# GLYMA_19G067800 (HIT domain-containing protein), Glycine max [I1N7B1]

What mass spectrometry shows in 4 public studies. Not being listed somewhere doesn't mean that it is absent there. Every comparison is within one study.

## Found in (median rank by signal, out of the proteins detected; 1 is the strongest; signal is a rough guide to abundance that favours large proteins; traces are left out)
alternative protein food	#770 of 4300 (1 study)
miso (microbial community with Glycine max)	#710 of 1200 (1 study)
leaf	#2100 of 7200 (1 study)
radicle	#2100 of 3100 (1 study)